## Trypanosoma cruzi TCDM_08806 (Uncharacterized protein)

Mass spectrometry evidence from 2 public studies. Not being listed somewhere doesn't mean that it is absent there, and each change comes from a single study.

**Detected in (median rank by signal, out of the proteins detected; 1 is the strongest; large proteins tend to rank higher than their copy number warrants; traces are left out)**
* cultured cells [no. 1700 of 3400 (2 studies, 960 to 2500)]
* cultured cells (Trypanosoma cruzi with Rattus norvegicus) [no. 1800 of 3100 (1 study)]

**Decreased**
* Trypanosoma cruzi Sylvio X10 metacyclic trypomastigotes purified from culture vs Trypanosoma cruzi Sylvio X10 epimastigotes from axenic culture; metacyclic trypomastigotes vs epimastigotes: 2.7-fold (n=4)
* Trypanosoma cruzi Sylvio X10 amastigotes purified from infected H9-C2 cardiomyocyte cultures vs Trypanosoma cruzi Sylvio X10 epimastigotes from axenic culture; amastigotes vs epimastigotes: 2.7-fold (n=4)
* Trypanosoma cruzi Sylvio X10 cell culture-derived trypomastigotes from infected H9-C2 cardiomyocyte cultures vs Trypanosoma cruzi Sylvio X10 epimastigotes from axenic culture; cell-derived trypomastigotes vs epimastigotes: 1.9-fold (n=4)